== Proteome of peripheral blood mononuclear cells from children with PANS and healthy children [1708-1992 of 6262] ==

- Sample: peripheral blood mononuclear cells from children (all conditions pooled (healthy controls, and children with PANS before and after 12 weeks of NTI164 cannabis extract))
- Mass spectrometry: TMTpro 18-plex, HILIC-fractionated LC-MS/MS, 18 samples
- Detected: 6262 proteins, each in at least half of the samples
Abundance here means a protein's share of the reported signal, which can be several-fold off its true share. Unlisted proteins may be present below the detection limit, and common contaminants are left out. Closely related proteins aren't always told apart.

- ENPP4 Bis(5'-adenosyl)-triphosphatase ENPP4	0.016%
- DPM1 Dolichol-phosphate mannosyltransferase subunit 1	0.016%
- PDIA5 Protein disulfide-isomerase A5	0.016%
- PRPF38B Pre-mRNA-splicing factor 38B	0.016%
- RANBP3 Ran-binding protein 3	0.016%
- EPHX1 Epoxide hydrolase 1	0.016%
- MAP1A Microtubule-associated protein 1A	0.016%
- MESD LRP chaperone MESD	0.016%
- PRPF4 U4/U6 small nuclear ribonucleoprotein Prp4	0.016%
- THYN1 Thymocyte nuclear protein 1	0.016%
- PLCG1 1-phosphatidylinositol 4,5-bisphosphate phosphodiesterase gamma-1	0.016%
- SYNE3 Nesprin-3	0.016%
- TMED9 Transmembrane emp24 domain-containing protein 9	0.016%
- USP39 Ubiquitin carboxyl-terminal hydrolase 39	0.016%
- SCAF11 Protein SCAF11	0.016%
- PPCS Phosphopantothenate--cysteine ligase	0.016%
- GNB4 Guanine nucleotide-binding protein subunit beta-4	0.016%
- PPP6R3 Serine/threonine-protein phosphatase 6 regulatory subunit 3	0.016%
- PIP4K2A Phosphatidylinositol 5-phosphate 4-kinase type-2 alpha	0.016%
- WIPF1 WAS/WASL-interacting protein family member 1	0.016%
- PDE12 2',5'-phosphodiesterase 12	0.016%
- RBM8A RNA-binding protein 8A	0.016%
- LAMP1 Lysosome-associated membrane glycoprotein 1	0.016%
- RPS14 Small ribosomal subunit protein uS11	0.016%
- NMT1 Glycylpeptide N-tetradecanoyltransferase 1	0.016%
- RAB11FIP1 Rab11 family-interacting protein 1	0.016%
- EIF2A Eukaryotic translation initiation factor 2A	0.016%
- CD247 T-cell surface glycoprotein CD3 zeta chain	0.016%
- PDCD11 Protein RRP5 homolog	0.016%
- INPP4B Inositol polyphosphate 4-phosphatase type II	0.016%
- IKBKG NF-kappa-B essential modulator	0.016%
- AKAP9 A-kinase anchor protein 9	0.016%
- HINT2 Adenosine 5'-monophosphoramidase HINT2	0.016%
- PPP3CA Protein phosphatase 3 catalytic subunit alpha	0.016%
- RPL28 Large ribosomal subunit protein eL28	0.016%
- PIK3CD Phosphatidylinositol 4,5-bisphosphate 3-kinase catalytic subunit delta isoform	0.016%
- DENND4C DENN domain-containing protein 4C	0.016%
- WDR5 WD repeat-containing protein 5	0.016%
- ZFR Zinc finger RNA-binding protein	0.015%
- AMPD3 AMP deaminase 3	0.015%
- STAM Signal transducing adapter molecule 1	0.015%
- RAB27B Ras-related protein Rab-27B	0.015%
- RTF1 RNA polymerase-associated protein RTF1 homolog	0.015%
- RTRAF RNA transcription, translation and transport factor protein	0.015%
- VPS18 Vacuolar protein sorting-associated protein 18 homolog	0.015%
- CCDC88A Girdin	0.015%
- SMS Spermine synthase	0.015%
- DDX27 Probable ATP-dependent RNA helicase DDX27	0.015%
- LANCL1 Glutathione S-transferase LANCL1	0.015%
- ANP32B Acidic leucine-rich nuclear phosphoprotein 32 family member B	0.015%
- TTC1 Tetratricopeptide repeat protein 1	0.015%
- SEC63 Translocation protein SEC63 homolog	0.015%
- PDXDC1 Pyridoxal-dependent decarboxylase domain-containing protein 1	0.015%
- TBC1D9B TBC1 domain family member 9B	0.015%
- GSTK1 Glutathione S-transferase kappa 1	0.015%
- NAPRT Nicotinate phosphoribosyltransferase	0.015%
- SELL L-selectin	0.015%
- CTNNBL1 Beta-catenin-like protein 1	0.015%
- VAT1 Synaptic vesicle membrane protein VAT-1 homolog	0.015%
- DAB2 Disabled homolog 2	0.015%
- SLC27A4 Long-chain fatty acid transport protein 4	0.015%
- CSTF3 Cleavage stimulation factor subunit 3	0.015%
- CRACD Capping protein-inhibiting regulator of actin dynamics	0.015%
- SKAP1 Src kinase-associated phosphoprotein 1	0.015%
- MADD MAP kinase-activating death domain protein	0.015%
- PSMD4 26S proteasome non-ATPase regulatory subunit 4	0.015%
- CRAT Carnitine O-acetyltransferase	0.015%
- CTCF Transcriptional repressor CTCF	0.015%
- PPAT Amidophosphoribosyltransferase	0.015%
- HLA-DRA HLA class II histocompatibility antigen, DR alpha chain	0.015%
- VTA1 Vacuolar protein sorting-associated protein VTA1 homolog	0.015%
- PSMB1 Proteasome subunit beta type-1	0.015%
- SHOC2 Leucine-rich repeat protein SHOC-2	0.015%
- SAFB2 Scaffold attachment factor B2	0.015%
- COX6B1 Cytochrome c oxidase subunit 6B1	0.015%
- EIF3M Eukaryotic translation initiation factor 3 subunit M	0.015%
- TMA7 Translation machinery-associated protein 7	0.015%
- PMPCB Mitochondrial-processing peptidase subunit beta	0.015%
- FHIP2A FHF complex subunit HOOK interacting protein 2A	0.015%
- TMED10 Transmembrane emp24 domain-containing protein 10	0.015%
- NEDD8-MDP1 Magnesium-dependent phosphatase 1	0.015%
- DLG1 Disks large homolog 1	0.015%
- CAPRIN1 Caprin-1	0.015%
- WDR37 WD repeat-containing protein 37	0.015%
- UBXN4 UBX domain-containing protein 4	0.015%
- ARRB2 Beta-arrestin-2	0.015%
- LCK Tyrosine-protein kinase Lck	0.015%
- ARMT1 Damage-control phosphatase ARMT1	0.015%
- CYP20A1 Cytochrome P450 20A1	0.015%
- THEMIS2 Protein THEMIS2	0.015%
- ZC3H4 Zinc finger CCCH domain-containing protein 4	0.015%
- TBCD Tubulin-specific chaperone D	0.015%
- PABPC4 Polyadenylate-binding protein 4	0.015%
- TSTD1 Thiosulfate:glutathione sulfurtransferase	0.015%
- GIT2 ARF GTPase-activating protein GIT2	0.015%
- ANO10 Anoctamin-10	0.015%
- RBBP4 Histone-binding protein RBBP4	0.015%
- STXBP5 Syntaxin-binding protein 5	0.015%
- VWA5A von Willebrand factor A domain-containing protein 5A	0.015%
- NCLN BOS complex subunit NCLN	0.015%
- UFM1 Ubiquitin-fold modifier 1	0.015%
- USP10 Ubiquitin carboxyl-terminal hydrolase 10	0.015%
- VPS50 Syndetin	0.015%
- JAM3 Junctional adhesion molecule C	0.015%
- DGKZ Diacylglycerol kinase zeta	0.015%
- SHTN1 Shootin-1	0.015%
- PDCD4 Programmed cell death protein 4	0.015%
- TRIM58 E3 ubiquitin-protein ligase TRIM58	0.015%
- GNS N-acetylglucosamine-6-sulfatase	0.015%
- SARS2 Serine--tRNA ligase, mitochondrial	0.015%
- NUCKS1 Nuclear ubiquitous casein and cyclin-dependent kinase substrate 1	0.015%
- C2CD5 C2 domain-containing protein 5	0.015%
- SEPTIN11 Septin-11	0.015%
- ARFGAP1 ADP-ribosylation factor GTPase-activating protein 1	0.015%
- SNRPD2 Small nuclear ribonucleoprotein Sm D2	0.015%
- SNRNP40 U5 small nuclear ribonucleoprotein 40 kDa protein	0.015%
- VPS35L VPS35 endosomal protein-sorting factor-like	0.015%
- CPSF3 Cleavage and polyadenylation specificity factor subunit 3	0.015%
- EXOSC2 Exosome complex component RRP4	0.015%
- RAB37 Ras-related protein Rab-37	0.015%
- PSMC6 26S proteasome regulatory subunit 10B	0.015%
- ENSA Alpha-endosulfine	0.015%
- GTPBP1 GTP-binding protein 1	0.015%
- GAA Lysosomal alpha-glucosidase	0.015%
- ABHD14B Putative protein-lysine deacylase ABHD14B	0.015%
- ING1 Inhibitor of growth protein 1	0.015%
- CBX5 Chromobox protein homolog 5	0.015%
- MYCBP c-Myc-binding protein	0.015%
- NCK1 SH2/SH3 adapter protein NCK1	0.015%
- RPS25 Small ribosomal subunit protein eS25	0.015%
- NDUFB10 NADH dehydrogenase [ubiquinone] 1 beta subcomplex subunit 10	0.015%
- DOCK5 Dedicator of cytokinesis protein 5	0.015%
- SYAP1 Synapse-associated protein 1	0.015%
- POLDIP3 Polymerase delta-interacting protein 3	0.015%
- GLS Glutaminase kidney isoform, mitochondrial	0.015%
- MCCC2 Methylcrotonoyl-CoA carboxylase beta chain, mitochondrial	0.015%
- PPP4R3A Serine/threonine-protein phosphatase 4 regulatory subunit 3A	0.015%
- ALAD Delta-aminolevulinic acid dehydratase	0.014%
- PUS1 Pseudouridylate synthase 1 homolog	0.014%
- PCSK6 Proprotein convertase subtilisin/kexin type 6	0.014%
- CHAMP1 Chromosome alignment-maintaining phosphoprotein 1	0.014%
- DNPEP Aspartyl aminopeptidase	0.014%
- CYBA Cytochrome b-245 light chain	0.014%
- XPOT Exportin-T	0.014%
- PRRC2A Protein PRRC2A	0.014%
- RIN3 Ras and Rab interactor 3	0.014%
- CC2D1B Coiled-coil and C2 domain-containing protein 1B	0.014%
- COX4I1 Cytochrome c oxidase subunit 4 isoform 1, mitochondrial	0.014%
- DDAH2 Putative hydrolase DDAH2	0.014%
- PLXNA4 Plexin-A4	0.014%
- SAP18 Histone deacetylase complex subunit SAP18	0.014%
- HIP1R Huntingtin-interacting protein 1-related protein	0.014%
- OXCT1 Succinyl-CoA:3-ketoacid coenzyme A transferase 1, mitochondrial	0.014%
- PRMT5 Protein arginine N-methyltransferase 5	0.014%
- TBL1XR1 F-box-like/WD repeat-containing protein TBL1XR1	0.014%
- EXOC5 Exocyst complex component 5	0.014%
- TBC1D10C Carabin	0.014%
- VPS53 Vacuolar protein sorting-associated protein 53 homolog	0.014%
- TRIP10 Cdc42-interacting protein 4	0.014%
- HEXA Beta-hexosaminidase subunit alpha	0.014%
- TOLLIP Toll-interacting protein	0.014%
- UBA3 NEDD8-activating enzyme E1 catalytic subunit	0.014%
- NECAP2 Adaptin ear-binding coat-associated protein 2	0.014%
- RASSF2 Ras association domain-containing protein 2	0.014%
- MYL9 Myosin regulatory light polypeptide 9	0.014%
- CTR9 RNA polymerase-associated protein CTR9 homolog	0.014%
- NIPSNAP1 Protein NipSnap homolog 1	0.014%
- LPP Lipoma-preferred partner	0.014%
- OXR1 Oxidation resistance protein 1	0.014%
- IGKC Immunoglobulin kappa constant	0.014%
- RPS6KA5 Ribosomal protein S6 kinase alpha-5	0.014%
- CP Ceruloplasmin	0.014%
- HEATR1 HEAT repeat-containing protein 1	0.014%
- TUBGCP2 Gamma-tubulin complex component 2	0.014%
- NRGN Neurogranin	0.014%
- WBP11 WW domain-binding protein 11	0.014%
- POLR2C DNA-directed RNA polymerase II subunit RPB3	0.014%
- CCDC12 Coiled-coil domain-containing protein 12	0.014%
- RPL37 Large ribosomal subunit protein eL37	0.014%
- FDPS Farnesyl pyrophosphate synthase	0.014%
- PITHD1 PITH domain-containing protein 1	0.014%
- IAH1 Isoamyl acetate-hydrolyzing esterase 1 homolog	0.014%
- PARD3 Partitioning defective 3 homolog	0.014%
- PMVK Phosphomevalonate kinase	0.014%
- DPP9 Dipeptidyl peptidase 9	0.014%
- EIF2AK2 Interferon-induced, double-stranded RNA-activated protein kinase	0.014%
- ARFGAP3 ADP-ribosylation factor GTPase-activating protein 3	0.014%
- ATP5F1C ATP synthase F(1) complex subunit gamma, mitochondrial	0.014%
- RPL24 Large ribosomal subunit protein eL24	0.014%
- TARDBP TAR DNA-binding protein 43	0.014%
- LY6G6F Lymphocyte antigen 6 complex locus protein G6f	0.014%
- CPSF2 Cleavage and polyadenylation specificity factor subunit 2	0.014%
- LIG3 DNA ligase 3	0.014%
- PPM1B Protein phosphatase 1B	0.014%
- UBQLN1 Ubiquilin-1	0.014%
- NAIP Baculoviral IAP repeat-containing protein 1	0.014%
- RIPK1 Receptor-interacting serine/threonine-protein kinase 1	0.014%
- ABI1 Abl interactor 1	0.014%
- ISOC1 Isochorismatase domain-containing protein 1	0.014%
- CRNKL1 Crooked neck-like protein 1	0.014%
- SLFN14 Protein SLFN14	0.014%
- TRIM21 E3 ubiquitin-protein ligase TRIM21	0.014%
- EIF1AX/EIF1AY Eukaryotic translation initiation factor 1A, X-chromosomal	0.014%
- CDC73 Parafibromin	0.014%
- KDM3B Lysine-specific demethylase 3B	0.014%
- RABEP2 Rab GTPase-binding effector protein 2	0.014%
- MARK2 Serine/threonine-protein kinase MARK2	0.014%
- PPT1 Palmitoyl-protein thioesterase 1	0.014%
- HDAC6 Protein deacetylase HDAC6	0.014%
- AGAP2 Arf-GAP with GTPase, ANK repeat and PH domain-containing protein 2	0.014%
- CCDC47 PAT complex subunit CCDC47	0.014%
- TIMP1 Metalloproteinase inhibitor 1	0.014%
- MINDY1 Ubiquitin carboxyl-terminal hydrolase MINDY-1	0.014%
- CD84 SLAM family member 5	0.014%
- TANGO2 Transport and Golgi organization protein 2 homolog	0.014%
- MMUT Methylmalonyl-CoA mutase, mitochondrial	0.014%
- DBI Acyl-CoA-binding protein	0.014%
- FECH Ferrochelatase, mitochondrial	0.014%
- NIPSNAP3A Protein NipSnap homolog 3A	0.014%
- RAB35 Ras-related protein Rab-35	0.014%
- ELP1 Elongator complex protein 1	0.014%
- DCTN3 Dynactin subunit 3	0.014%
- MAPKAPK3 MAP kinase-activated protein kinase 3	0.014%
- CD99 CD99 antigen	0.014%
- NANS N-acetylneuraminate-9-phosphate synthase	0.014%
- RAB4A Ras-related protein Rab-4A	0.014%
- NEMF Ribosome quality control complex subunit NEMF	0.014%
- SMU1 WD40 repeat-containing protein SMU1	0.014%
- CNOT3 CCR4-NOT transcription complex subunit 3	0.014%
- TMED8 Protein TMED8	0.014%
- UBXN1 UBX domain-containing protein 1	0.014%
- VAC14 Protein VAC14 homolog	0.014%
- RRAS Ras-related protein R-Ras	0.014%
- SRRM1 Serine/arginine repetitive matrix protein 1	0.014%
- NIF3L1 NIF3-like protein 1	0.014%
- GNAI2 Guanine nucleotide-binding protein G(i) subunit alpha-2	0.014%
- NCF4 Neutrophil cytosol factor 4	0.014%
- ZC3H13 Zinc finger CCCH domain-containing protein 13	0.014%
- STK24 Serine/threonine-protein kinase 24	0.014%
- PDK1 [Pyruvate dehydrogenase (acetyl-transferring)] kinase isozyme 1, mitochondrial	0.014%
- RALB Ras-related protein Ral-B	0.014%
- GCC2 GRIP and coiled-coil domain-containing protein 2	0.014%
- DUT Deoxyuridine 5'-triphosphate nucleotidohydrolase, mitochondrial	0.014%
- PBDC1 Protein PBDC1	0.014%
- CALCOCO1 Calcium-binding and coiled-coil domain-containing protein 1	0.014%
- SCAF4 SR-related and CTD-associated factor 4	0.014%
- RPL27A Large ribosomal subunit protein uL15	0.014%
- RTCA RNA 3'-terminal phosphate cyclase	0.014%
- CPNE2 Copine-2	0.013%
- ABHD11 sn-1-specific diacylglycerol lipase ABHD11	0.013%
- XRCC1 DNA repair protein XRCC1	0.013%
- SF3A2 Splicing factor 3A subunit 2	0.013%
- CFB Complement factor B	0.013%
- SERPINA3 Alpha-1-antichymotrypsin	0.013%
- FAH Fumarylacetoacetase	0.013%
- NDUFB4 NADH dehydrogenase [ubiquinone] 1 beta subcomplex subunit 4	0.013%
- YWHAB 14-3-3 protein beta/alpha	0.013%
- PPIL3 Peptidyl-prolyl cis-trans isomerase-like 3	0.013%
- PSMD8 26S proteasome non-ATPase regulatory subunit 8	0.013%
- DCUN1D1 DCN1-like protein 1	0.013%
- MFN2 Mitofusin-2	0.013%
- TECR Very-long-chain enoyl-CoA reductase	0.013%
- SEPHS1 Selenide, water dikinase 1	0.013%
- NFKB2 Nuclear factor NF-kappa-B p100 subunit	0.013%
- PRKAG1 5'-AMP-activated protein kinase subunit gamma-1	0.013%
- HLA-F HLA class I histocompatibility antigen, alpha chain F	0.013%
- SEC11A Signal peptidase complex catalytic subunit SEC11A	0.013%
- UCHL5 Ubiquitin carboxyl-terminal hydrolase isozyme L5	0.013%
- CAMK1 Calcium/calmodulin-dependent protein kinase type 1	0.013%
- CIAPIN1 Anamorsin	0.013%
- YKT6 Synaptobrevin homolog YKT6	0.013%
- S100A6 Protein S100-A6	0.013%
- DCTN4 Dynactin subunit 4	0.013%
- NUDT21 Cleavage and polyadenylation specificity factor subunit 5	0.013%
- SGTA Small glutamine-rich tetratricopeptide repeat-containing protein alpha	0.013%
- STX4 Syntaxin-4	0.013%
- UBE2M NEDD8-conjugating enzyme Ubc12	0.013%
- FYCO1 FYVE and coiled-coil domain-containing protein 1	0.013%
- SEC61A1 Protein transport protein Sec61 subunit alpha isoform 1	0.013%
- SORD Sorbitol dehydrogenase	0.013%
- SYNRG Synergin gamma	0.013%
- EXOC7 Exocyst complex component 7	0.013%
- SUMO1 Small ubiquitin-related modifier 1	0.013%
- CCDC124 Coiled-coil domain-containing protein 124	0.013%
- LIMD2 LIM domain-containing protein 2	0.013%